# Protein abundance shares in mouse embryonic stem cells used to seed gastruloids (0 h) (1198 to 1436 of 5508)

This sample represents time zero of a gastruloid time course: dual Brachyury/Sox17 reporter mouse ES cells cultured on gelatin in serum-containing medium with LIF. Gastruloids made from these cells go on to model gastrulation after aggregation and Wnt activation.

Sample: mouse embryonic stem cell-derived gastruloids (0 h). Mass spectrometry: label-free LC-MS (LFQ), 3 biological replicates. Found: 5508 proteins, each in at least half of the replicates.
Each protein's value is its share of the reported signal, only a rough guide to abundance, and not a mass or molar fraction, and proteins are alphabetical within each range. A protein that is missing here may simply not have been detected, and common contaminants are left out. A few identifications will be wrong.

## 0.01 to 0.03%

| Gene | Accession | Name |
| --- | --- | --- |
| Acaa1a/Acaa1b | Q921H8 | 3-ketoacyl-CoA thiolase A, peroxisomal |
| Acaa2 | Q8BWT1 | 3-ketoacyl-CoA thiolase, mitochondrial |
| Acadm | P45952 | Medium-chain specific acyl-CoA dehydrogenase, mitochondrial |
| Acadvl | P50544 | Very long-chain specific acyl-CoA dehydrogenase, mitochondrial |
| Acat1 | Q8QZT1 | Acetyl-CoA acetyltransferase, mitochondrial |
| Adprh | P54923 | ADP-ribosylhydrolase ARH1 |
| Ahcyl1 | Q80SW1 | S-adenosylhomocysteine hydrolase-like protein 1 |
| Akap8 | Q9DBR0 | A-kinase anchor protein 8 |
| Aldh18a1 | Q9Z110 | Delta-1-pyrroline-5-carboxylate synthase |
| Aldh4a1 | Q8CHT0 | Delta-1-pyrroline-5-carboxylate dehydrogenase, mitochondrial |
| Anapc1 | P53995 | Anaphase-promoting complex subunit 1 |
| Ankfy1 | Q810B6 | Rabankyrin-5 |
| Anxa5 | P48036 | Annexin A5 |
| Arf4 | P61750 | ADP-ribosylation factor 4 |
| Arhgap1 | Q5FWK3 | Rho GTPase-activating protein 1 |
| Asl | Q91YI0 | Argininosuccinate lyase |
| Aspscr1 | Q8VBT9 | Tether containing UBX domain for GLUT4 |
| Atl2 | Q6PA06 | Atlastin-2 |
| Atp6v1g1 | Q9CR51 | V-type proton ATPase subunit G 1 |
| Bax | Q07813 | Apoptosis regulator BAX |
| Baz1b | Q9Z277 | Tyrosine-protein kinase BAZ1B |
| Bcas2 | Q9D287 | Pre-mRNA-splicing factor SPF27 |
| Bcat2 | O35855 | Branched-chain-amino-acid aminotransferase, mitochondrial |
| Bms1 | Q6PGF5 | BMS1 homolog, ribosome assembly protein (Yeast) |
| Bpnt1 | Q9Z0S1 | 3'(2'),5'-bisphosphate nucleotidase 1 |
| Bptf | E9Q6A7 | Bromodomain PHD finger transcription factor |
| Brix1 | Q9DCA5 | Ribosome biogenesis protein BRX1 homolog |
| Cab39 | Q06138 | Calcium-binding protein 39 |
| Calu | O35887 | Calumenin |
| Cand2 | Q6ZQ73 | Cullin-associated NEDD8-dissociated protein 2 |
| Capza1 | P47753 | F-actin-capping protein subunit alpha-1 |
| Cbx1 | P83917 | Chromobox protein homolog 1 |
| Cd2ap | Q9JLQ0 | CD2-associated protein |
| Cdc73 | Q8JZM7 | Parafibromin |
| Cdk11b | P24788 | Cyclin-dependent kinase 11B |
| Cdk2 | P97377 | Cyclin-dependent kinase 2 |
| Cgn | P59242 | Cingulin |
| Chchd3 | Q9CRB9 | MICOS complex subunit Mic19 |
| Chd1 | P40201 | Chromodomain-helicase-DNA-binding protein 1 |
| Chmp4b | Q9D8B3 | Charged multivesicular body protein 4b |
| Cip2a | Q8BWY9 | Protein CIP2A |
| Ckap2 | Q3V1H1 | Cytoskeleton-associated protein 2 |
| Cmpk1 | Q9DBP5 | UMP-CMP kinase |
| Cops6 | O88545 | COP9 signalosome complex subunit 6 |
| Cox5b | P19536 | Cytochrome c oxidase subunit 5B, mitochondrial |
| Cpsf3 | Q9QXK7 | Cleavage and polyadenylation specificity factor subunit 3 |
| Cpsf6 | Q6NVF9 | Cleavage and polyadenylation specificity factor subunit 6 |
| Crlf3 | Q9Z2L7 | Cytokine receptor-like factor 3 |
| Cstb | Q62426 | Cystatin-B |
| Ctnnbl1 | Q9CWL8 | Beta-catenin-like protein 1 |
| Cyb5a | P56395 | Cytochrome b5 |
| Cyrib | Q921M7 | CYFIP-related Rac1 interactor B |
| Dap3 | Q9ER88 | Small ribosomal subunit protein mS29 |
| Dctn1 | O08788 | Dynactin subunit 1 |
| Dctpp1 | Q9QY93 | dCTP pyrophosphatase 1 |
| Ddt | O35215 | D-dopachrome decarboxylase |
| Ddx47 | Q9CWX9 | Probable ATP-dependent RNA helicase DDX47 |
| Ddx56 | Q9D0R4 | Probable ATP-dependent RNA helicase DDX56 |
| Dhfr | P00375 | Dihydrofolate reductase |
| Dpy30 | Q99LT0 | Protein dpy-30 homolog |
| Echs1 | Q8BH95 | Enoyl-CoA hydratase, mitochondrial |
| Efcab3 | A0A1D5RLM8 | EF-hand calcium binding domain 3 |
| Ehd4 | Q9EQP2 | EH domain-containing protein 4 |
| Eif2b1 | Q99LC8 | Translation initiation factor eIF2B subunit alpha |
| Eif2b2 | Q99LD9 | Translation initiation factor eIF2B subunit beta |
| Eif2d | Q61211 | Eukaryotic translation initiation factor 2D |
| Emb | P21995 | Embigin |
| Esf1 | Q3V1V3 | ESF1 homolog |
| Ewsr1 | Q61545 | RNA-binding protein EWS |
| Exosc10 | P56960 | Exosome complex component 10 |
| Faf1 | P54731 | FAS-associated factor 1 |
| Fam136a | Q9CR98 | Protein FAM136A |
| Gclm | O09172 | Glutamate--cysteine ligase regulatory subunit |
| Gdi1 | P50396 | Rab GDP dissociation inhibitor alpha |
| Gemin4 | Q8K1K1 | Gem (Nuclear organelle) associated protein 4 |
| Golgb1 | E9PVZ8 | Golgin B1 |
| Gstm1 | P10649 | Glutathione S-transferase Mu 1 |
| Gtf2f2 | Q8R0A0 | General transcription factor IIF subunit 2 |
| Heatr3 | Q8BQM4 | HEAT repeat-containing protein 3 |
| Hip1 | Q8VD75 | Huntingtin-interacting protein 1 |
| Hmmr | Q00547 | Hyaluronan mediated motility receptor |
| Hmox1 | P14901 | Heme oxygenase 1 |
| Hnrnpul1 | Q8VDM6 | Heterogeneous nuclear ribonucleoprotein U-like protein 1 |
| Hspbap1 | Q8BK58 | HSPB1-associated protein 1 |
| Hspg2 | Q05793 | Basement membrane-specific heparan sulfate proteoglycan core protein |
| Idi1 | P58044 | Isopentenyl-diphosphate Delta-isomerase 1 |
| Ifitm3 | Q9CQW9 | Interferon-induced transmembrane protein 3 |
| Impact | O55091 | Protein IMPACT |
| Kat7 | Q5SVQ0 | Histone acetyltransferase KAT7 |
| Kif15 | Q6P9L6 | Kinesin-like protein KIF15 |
| Kif2c | Q922S8 | Kinesin-like protein KIF2C |
| Kpna6 | O35345 | Importin subunit alpha-7 |
| Larp7 | Q05CL8 | La-related protein 7 |
| Lig3 | P97386 | DNA ligase 3 |
| Luc7l | Q9CYI4 | Putative RNA-binding protein Luc7-like 1 |
| Mad2l1 | Q9Z1B5 | Mitotic spindle assembly checkpoint protein MAD2A |
| Manf | Q9CXI5 | Mesencephalic astrocyte-derived neurotrophic factor |
| Map1s | Q8C052 | Microtubule-associated protein 1S |
| Mapk15 | Q80Y86 | Mitogen-activated protein kinase 15 |
| Marcks | P26645 | Myristoylated alanine-rich C-kinase substrate |
| Marcksl1 | P28667 | MARCKS-related protein |
| Med1 | Q925J9 | Mediator of RNA polymerase II transcription subunit 1 |
| Mettl16 | Q9CQG2 | RNA N(6)-adenosine-methyltransferase METTL16 |
| Mix23 | Q8R3Q6 | Protein MIX23 |
| Morc3 | F7BJB9 | MORC family CW-type zinc finger protein 3 |
| Mta2 | Q9R190 | Metastasis-associated protein MTA2 |
| Mtatp8 | P03930 | ATP synthase F(0) complex subunit 8 |
| Mtdh | Q80WJ7 | Protein LYRIC |
| Myo1b | P46735 | Unconventional myosin-Ib |
| Nae1 | Q8VBW6 | NEDD8-activating enzyme E1 regulatory subunit |
| Ncaph | Q8C156 | Condensin complex subunit 2 |
| Nckap1 | P28660 | Nck-associated protein 1 |
| Ndufa4 | Q62425 | Cytochrome c oxidase subunit NDUFA4 |
| Nes | Q6P5H2 | Nestin |
| Nip7 | Q9CXK8 | 60S ribosome subunit biogenesis protein NIP7 homolog |
| Nit2 | Q9JHW2 | Omega-amidase NIT2 |
| Nle1 | Q8VEJ4 | Notchless protein homolog 1 |
| Nln | Q91YP2 | Neurolysin, mitochondrial |
| Nob1 | Q8BW10 | RNA-binding protein NOB1 |
| Nol10 | Q5RJG1 | Nucleolar protein 10 |
| Nub1 | P54729 | NEDD8 ultimate buster 1 |
| Nudcd2 | Q9CQ48 | NudC domain-containing protein 2 |
| Nudt5 | Q9JKX6 | ADP-sugar pyrophosphatase |
| Nup188 | Q6ZQH8 | Nucleoporin NUP188 |
| Nup35 | Q8R4R6 | Nucleoporin NUP35 |
| Oga | Q9EQQ9 | Protein O-GlcNAcase |
| Ogdhl | B2RXT3 | 2-oxoglutarate dehydrogenase-like, mitochondrial |
| Oxct1 | Q9D0K2 | Succinyl-CoA:3-ketoacid coenzyme A transferase 1, mitochondrial |
| Oxsr1 | Q6P9R2 | Serine/threonine-protein kinase OSR1 |
| Pald1 | P70261 | Paladin |
| Pdcd4 | Q61823 | Programmed cell death protein 4 |
| Pfdn1 | Q9CWM4 | Prefoldin subunit 1 |
| Pfdn6 | Q03958 | Prefoldin subunit 6 |
| Pgm3 | Q9CYR6 | Phosphoacetylglucosamine mutase |
| Pin1 | Q9QUR7 | Peptidyl-prolyl cis-trans isomerase NIMA-interacting 1 |
| Plk1 | Q07832 | Serine/threonine-protein kinase PLK1 |
| Plrg1 | Q922V4 | Pleiotropic regulator 1 |
| Pls3 | Q99K51 | Plastin-3 |
| Pmm1 | O35621 | Phosphomannomutase 1 |
| Pmpca | Q9DC61 | Mitochondrial-processing peptidase subunit alpha |
| Pogz | Q8BZH4 | Pogo transposable element with ZNF domain |
| Polr1c | P52432 | DNA-directed RNA polymerases I and III subunit RPAC1 |
| Polr2h | Q923G2 | DNA-directed RNA polymerases I, II, and III subunit RPABC3 |
| Ppm1b | P36993 | Protein phosphatase 1B |
| Ppp4r3a | Q6P2K6 | Serine/threonine-protein phosphatase 4 regulatory subunit 3A |
| Ppp5c | Q60676 | Serine/threonine-protein phosphatase 5 |
| Ppwd1 | Q8CEC6 | Peptidylprolyl isomerase domain and WD repeat-containing protein 1 |
| Prrc2a | Q7TSC1 | Protein PRRC2A |
| Ptcd3 | Q14C51 | Small ribosomal subunit protein mS39 |
| Ptgr1 | Q91YR9 | Prostaglandin reductase 1 |
| Ptpn23 | Q6PB44 | Tyrosine-protein phosphatase non-receptor type 23 |
| Ptrh2 | Q8R2Y8 | Peptidyl-tRNA hydrolase 2, mitochondrial |
| Pum1 | Q80U78 | Pumilio homolog 1 |
| Pwp2 | Q8BU03 | Periodic tryptophan protein 2 homolog |
| Pym1 | Q8CHP5 | Partner of Y14 and mago |
| Rab18 | P35293 | Ras-related protein Rab-18 |
| Rab1b | Q9D1G1 | Ras-related protein Rab-1B |
| Rai14 | Q9EP71 | Ankycorbin |
| Rbmxl2 | Q9DAE2 |  |
| Rbpms | Q9WVB0 | RNA-binding protein with multiple splicing |
| Rfc1 | P35601 | Replication factor C subunit 1 |
| Rnf2 | Q9CQJ4 | E3 ubiquitin-protein ligase RING2 |
| Rnf213 | E9Q555 | E3 ubiquitin-protein ligase RNF213 |
| Rpa2 | Q62193 | Replication protein A 32 kDa subunit |
| Rpf2 | Q9JJ80 | Ribosome production factor 2 homolog |
| Rpl22l1 | Q9D7S7 | Ribosomal protein eL22-like 1 |
| Rpl7l1 | Q9D8M4 | Large ribosomal subunit protein uL30-like 1 |
| Rrp1 | P56183 | Ribosomal RNA processing protein 1 homolog A |
| Rrs1 | Q9CYH6 | Ribosome biogenesis regulatory protein homolog |
| Samm50 | Q8BGH2 | Sorting and assembly machinery component 50 homolog |
| Sar1a | P36536 | Small COPII coat GTPase SAR1A |
| Sbds | P70122 | Ribosome maturation protein SBDS |
| Scml2 | B1AVB3 | Scm polycomb group protein like 2 |
| Scpep1 | Q920A5 | Retinoid-inducible serine carboxypeptidase |
| Sec13 | Q9D1M0 | Protein SEC13 homolog |
| Sec24c | Q8CGF4 | Sec24 related gene family, member C (S. cerevisiae) |
| Sfr1 | Q8BP27 | Swi5-dependent recombination DNA repair protein 1 homolog |
| Skt | A2AQ25 | Sickle tail protein |
| Slc16a3 | P57787 | Monocarboxylate transporter 4 |
| Smarcad1 | Q04692 | SWI/SNF-related matrix-associated actin-dependent regulator of chromatin subfamily A containing DEAD/H box 1 |
| Smarcd1 | Q61466 | SWI/SNF-related matrix-associated actin-dependent regulator of chromatin subfamily D member 1 |
| Smpd4 | Q6ZPR5 | Sphingomyelin phosphodiesterase 4 |
| Sms | P97355 | Spermine synthase |
| Snrpb2 | Q9CQI7 | U2 small nuclear ribonucleoprotein B'' |
| Snx3 | O70492 | Sorting nexin-3 |
| Sod2 | P09671 | Superoxide dismutase [Mn], mitochondrial |
| Spag7 | Q7TNE3 | Sperm-associated antigen 7 |
| Srrm1 | Q52KI8 | Serine/arginine repetitive matrix protein 1 |
| Ssbp1 | Q9CYR0 | Single-stranded DNA-binding protein, mitochondrial |
| Stk24 | Q99KH8 | Serine/threonine-protein kinase 24 |
| Suclg2 | Q9Z2I8 | Succinate--CoA ligase [GDP-forming] subunit beta, mitochondrial |
| Suz12 | Q80U70 | Polycomb protein Suz12 |
| Tbrg4 | Q91YM4 | FAST kinase domain-containing protein 4 |
| Thoc2 | B1AZI6 | THO complex subunit 2 |
| Tmed10 | Q9D1D4 | Transmembrane emp24 domain-containing protein 10 |
| Tomm40 | Q9QYA2 | Mitochondrial import receptor subunit TOM40 homolog |
| Tp53bp1 | P70399 | TP53-binding protein 1 |
| Tpd52 | Q62393 | Tumor protein D52 |
| Trim33 | Q99PP7 | E3 ubiquitin-protein ligase TRIM33 |
| Trim71 | Q1PSW8 | E3 ubiquitin-protein ligase TRIM71 |
| Trip13 | Q3UA06 | Pachytene checkpoint protein 2 homolog |
| Trnt1 | Q8K1J6 | CCA tRNA nucleotidyltransferase 1, mitochondrial |
| Txlng | Q8BHN1 | Gamma-taxilin |
| Uaca | Q8CGB3 | Uveal autoantigen with coiled-coil domains and ankyrin repeats |
| Uba3 | Q8C878 | NEDD8-activating enzyme E1 catalytic subunit |
| Ubqln1 | Q8R317 | Ubiquilin-1 |
| Uhrf1 | Q8VDF2 | E3 ubiquitin-protein ligase UHRF1 |
| Urb1 | Q571H0 | Nucleolar pre-ribosomal-associated protein 1 |
| Usp15 | Q8R5H1 | Ubiquitin carboxyl-terminal hydrolase 15 |
| Usp28 | Q5I043 | Ubiquitin carboxyl-terminal hydrolase 28 |
| Usp39 | Q3TIX9 | Ubiquitin carboxyl-terminal hydrolase 39 |
| Usp48 | Q3V0C5 | Ubiquitin carboxyl-terminal hydrolase 48 |
| Utp15 | Q8C7V3 | U3 small nucleolar RNA-associated protein 15 homolog |
| Utrn | E9Q6R7 | Utrophin |
| Vapb | Q9QY76 | Vesicle-associated membrane protein-associated protein B |
| Vasp | P70460 | Vasodilator-stimulated phosphoprotein |
| Wapl | Q65Z40 | Wings apart-like protein homolog |
| Wbp2 | P97765 | WW domain-binding protein 2 |
| Wdr46 | Q9Z0H1 | WD repeat-containing protein 46 |
| Wnk1 | P83741 | Serine/threonine-protein kinase WNK1 |
| Ythdf3 | Q8BYK6 | YTH domain-containing family protein 3 |
| Zc3h11a | Q6NZF1 | Zinc finger CCCH domain-containing protein 11A |
| Zpr1 | Q62384 | Zinc finger protein ZPR1 |
| Zwint | Q9CQU5 | Outer kinetochore KNL1 complex subunit ZWINT |

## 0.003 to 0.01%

| Symbol | Protein id | Description |
| --- | --- | --- |
| Ak4 | Q9WUR9 | Adenylate kinase 4, mitochondrial |
| Cox7a2 | P48771 | Cytochrome c oxidase subunit 7A2, mitochondrial |
| Crnkl1 | P63154 | Crooked neck-like protein 1 |
| Dnttip2 | Q8R2M2 | Deoxynucleotidyltransferase terminal-interacting protein 2 |
| Eras | Q7TN89 | GTPase ERas |
| Herc4 | Q6PAV2 | Probable E3 ubiquitin-protein ligase HERC4 |
| Lman2 | Q9DBH5 | Vesicular integral-membrane protein VIP36 |
| Pds5b | Q4VA53 | Sister chromatid cohesion protein PDS5 homolog B |
| Polr1b | P70700 | DNA-directed RNA polymerase I subunit RPA2 |
| Ppih | Q9D868 | Peptidyl-prolyl cis-trans isomerase H |
| Rbm34 | Q8C5L7 | RNA-binding protein 34 |
| Sfxn1 | Q99JR1 | Sideroflexin-1 |
| Skic8 | Q9ERF3 | Superkiller complex protein 8 |
| Stx8 | O88983 | Syntaxin-8 |
| Usp38 | Q8BW70 | Ubiquitin carboxyl-terminal hydrolase 38 |